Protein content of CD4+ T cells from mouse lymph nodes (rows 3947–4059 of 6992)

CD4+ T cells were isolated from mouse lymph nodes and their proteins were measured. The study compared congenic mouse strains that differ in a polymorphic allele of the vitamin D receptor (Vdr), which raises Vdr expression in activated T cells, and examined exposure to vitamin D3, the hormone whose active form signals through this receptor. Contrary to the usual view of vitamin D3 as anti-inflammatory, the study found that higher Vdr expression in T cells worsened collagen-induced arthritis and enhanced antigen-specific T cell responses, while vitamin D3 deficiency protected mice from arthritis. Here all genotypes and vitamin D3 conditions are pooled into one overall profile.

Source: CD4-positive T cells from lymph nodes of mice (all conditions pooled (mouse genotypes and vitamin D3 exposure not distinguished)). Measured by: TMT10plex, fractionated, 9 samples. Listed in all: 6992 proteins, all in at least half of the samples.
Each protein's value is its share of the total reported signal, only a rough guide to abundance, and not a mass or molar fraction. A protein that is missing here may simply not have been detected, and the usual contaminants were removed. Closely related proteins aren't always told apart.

| gene name | protein | amount (ppm) |
| --- | --- | --- |
| Mettl2 | tRNA N(3)-cytidine methyltransferase METTL2 | 44 |
| Polk | DNA polymerase kappa | 44 |
| Zfpm1 | Zinc finger protein ZFPM1 | 44 |
| Daxx | Death domain-associated protein 6 | 44 |
| Mthfsl | 5-formyltetrahydrofolate cyclo-ligase | 44 |
| Ccr7 | C-C chemokine receptor type 7 | 44 |
| Cdkn2aipnl | CDKN2AIP N-terminal-like protein | 44 |
| Ppp1cc | Serine/threonine-protein phosphatase PP1-gamma catalytic subunit | 44 |
| Lipe | Hormone-sensitive lipase | 44 |
| Lyrm4 | LYR motif-containing protein 4 | 44 |
| Zbtb7b | Zinc finger and BTB domain-containing protein 7B | 44 |
| Acacb | Acetyl-CoA carboxylase 2 | 44 |
| Taf5l | TAF5-like RNA polymerase II p300/CBP-associated factor-associated factor 65 kDa subunit 5L | 44 |
| Atf2 | Cyclic AMP-dependent transcription factor ATF-2 | 44 |
| Cetn3 | Centrin-3 | 44 |
| Cbx8 | Chromobox protein homolog 8 | 44 |
| Mrpl50 | Large ribosomal subunit protein mL50 | 44 |
| Nrde2 | Nuclear exosome regulator NRDE2 | 44 |
| Anln | Anillin | 44 |
| Zfx | Zinc finger X-chromosomal protein | 44 |
| Spg21 | Maspardin | 44 |
| Prrc1 | Protein PRRC1 | 43 |
| Gipc1 | PDZ domain-containing protein GIPC1 | 43 |
| Q91WE4 | UPF0729 protein C18orf32 homolog | 43 |
| Aspm | Abnormal spindle-like microcephaly-associated protein homolog | 43 |
| Ankrd52 | Serine/threonine-protein phosphatase 6 regulatory ankyrin repeat subunit C | 43 |
| Snrnp35 | U11/U12 small nuclear ribonucleoprotein 35 kDa protein | 43 |
| Ptgr2 | Prostaglandin reductase 2 | 43 |
| Mindy3 | Ubiquitin carboxyl-terminal hydrolase MINDY-3 | 43 |
| Camk4 | Calcium/calmodulin-dependent protein kinase type IV | 43 |
| Dnajc5 | DnaJ homolog subfamily C member 5 | 43 |
| Zdhhc13 | Palmitoyltransferase ZDHHC13 | 43 |
| Ccz1 | Vacuolar fusion protein CCZ1 homolog | 43 |
| Map3k4 | Mitogen-activated protein kinase kinase kinase 4 | 43 |
| Wdfy1 | WD repeat and FYVE domain-containing protein 1 | 43 |
| Tatdn1 | Deoxyribonuclease TATDN1 | 43 |
| Gzmc | Granzyme C | 43 |
| Commd10 | COMM domain-containing protein 10 | 43 |
| Wdr45 | WD repeat domain phosphoinositide-interacting protein 4 | 43 |
| Phf23 | PHD finger protein 23 | 43 |
| Nptn | Neuroplastin | 43 |
| Myo1e | Unconventional myosin-Ie | 43 |
| Ctla4 | Cytotoxic T-lymphocyte protein 4 | 43 |
| Agfg2 | Arf-GAP domain and FG repeat-containing protein 2 | 43 |
| Mrpl38 | Large ribosomal subunit protein mL38 | 43 |
| Cabin1 | Calcineurin-binding protein cabin-1 | 43 |
| Vsir | V-type immunoglobulin domain-containing suppressor of T-cell activation | 43 |
| Htatip2 | Protein HTATIP2 | 43 |
| C1d | Nuclear nucleic acid-binding protein C1D | 43 |
| Txndc9 | Thioredoxin domain-containing protein 9 | 43 |
| Pttg1ip | Pituitary tumor-transforming gene 1 protein-interacting protein | 43 |
| Mysm1 | Deubiquitinase MYSM1 | 43 |
| Ncdn | Neurochondrin | 43 |
| Ormdl2 | ORM1-like protein 2 | 43 |
| Q8C5K5 | Uncharacterized protein CXorf38 homolog | 43 |
| Pik3cg | Phosphatidylinositol 4,5-bisphosphate 3-kinase catalytic subunit gamma isoform | 42 |
| Relb | Transcription factor RelB | 42 |
| Gemin2 | Gem-associated protein 2 | 42 |
| Irf2bpl | Probable E3 ubiquitin-protein ligase IRF2BPL | 42 |
| Adi1 | Acireductone dioxygenase | 42 |
| Btla | B- and T-lymphocyte attenuator | 42 |
| Tsc22d4 | TSC22 domain family protein 4 | 42 |
| Rab5b | Ras-related protein Rab-5B | 42 |
| Rbm15b | Putative RNA-binding protein 15B | 42 |
| Gimap6 | GTPase IMAP family member 6 | 42 |
| Galm | Galactose mutarotase | 42 |
| Gtf2h1 | General transcription factor IIH subunit 1 | 42 |
| Nubp2 | Cytosolic Fe-S cluster assembly factor NUBP2 | 42 |
| Map2k7 | Dual specificity mitogen-activated protein kinase kinase 7 | 42 |
| Sp3 | Transcription factor Sp3 | 42 |
| Nat2 | Arylamine N-acetyltransferase 2 | 42 |
| Plekho2 | Pleckstrin homology domain-containing family O member 2 | 42 |
| Mrpl20 | Large ribosomal subunit protein bL20m | 42 |
| Cenpf | Centromere protein F | 42 |
| Zfp62 | Zinc finger protein 62 | 42 |
| Q3U6N9 | UPF0488 protein C8orf33 homolog | 42 |
| Guf1 | Translation factor Guf1, mitochondrial | 42 |
| Aim2 | Interferon-inducible protein AIM2 | 42 |
| Prmt7 | Protein arginine N-methyltransferase 7 | 42 |
| Clec2d | C-type lectin domain family 2 member D | 42 |
| Sidt2 | SID1 transmembrane family member 2 | 42 |
| Poglut1 | Protein O-glucosyltransferase 1 | 42 |
| Tonsl | Tonsoku-like protein | 42 |
| Zmym3 | Zinc finger MYM-type protein 3 | 42 |
| Scaper | S phase cyclin A-associated protein in the ER | 42 |
| Akap1 | A-kinase anchor protein 1, mitochondrial | 42 |
| Top3a | DNA topoisomerase 3-alpha | 42 |
| Nsmce1 | Non-structural maintenance of chromosomes element 1 homolog | 42 |
| Rufy1 | RUN and FYVE domain-containing protein 1 | 42 |
| Mkln1 | Muskelin | 42 |
| Klc2 | Kinesin light chain 2 | 42 |
| Pinx1 | PIN2/TERF1-interacting telomerase inhibitor 1 | 42 |
| Tmf1 | TATA element modulatory factor | 42 |
| B3GNT2 | N-acetyllactosaminide beta-1,3-N-acetylglucosaminyltransferase 2 | 42 |
| Nin | Ninein | 41 |
| Nop53 | Ribosome biogenesis protein NOP53 | 41 |
| Ppp1r2 | Protein phosphatase inhibitor 2 | 41 |
| Nabp1 | SOSS complex subunit B2 | 41 |
| Tbc1d5 | TBC1 domain family member 5 | 41 |
| Tarbp2 | RISC-loading complex subunit TARBP2 | 41 |
| Dop1b | Protein DOP1B | 41 |
| Fdx1 | Adrenodoxin, mitochondrial | 41 |
| Telo2 | Telomere length regulation protein TEL2 homolog | 41 |
| Lrrc41 | Leucine-rich repeat-containing protein 41 | 41 |
| Haus8 | HAUS augmin-like complex subunit 8 | 41 |
| Kdsr | 3-ketodihydrosphingosine reductase | 41 |
| Hdac4 | Histone deacetylase 4 | 41 |
| Tnfsf8 | Tumor necrosis factor ligand superfamily member 8 | 41 |
| Rsrc1 | Serine/Arginine-related protein 53 | 41 |
| Nr3c1 | Glucocorticoid receptor | 41 |
| Bri3bp | BRI3-binding protein | 41 |
| Pon2 | Serum paraoxonase/arylesterase 2 | 41 |
| Brms1 | Breast cancer metastasis-suppressor 1 homolog | 41 |